Macaca fascicularis OSTF1, Osteoclast stimulating factor 1

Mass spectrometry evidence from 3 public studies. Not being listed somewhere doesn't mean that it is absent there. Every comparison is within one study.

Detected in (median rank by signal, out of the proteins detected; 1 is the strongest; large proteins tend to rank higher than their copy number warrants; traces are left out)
* liver  no. 1800 of 4300 (1 study)
* spinal cord  no. 2500 of 5200 (1 study)
* cerebral cortex  no. 2700 of 5300 (1 study)

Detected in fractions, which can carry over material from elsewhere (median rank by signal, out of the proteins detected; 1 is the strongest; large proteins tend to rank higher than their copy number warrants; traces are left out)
* cerebral cortex, synaptosomes  no. 580 of 7900 (1 study)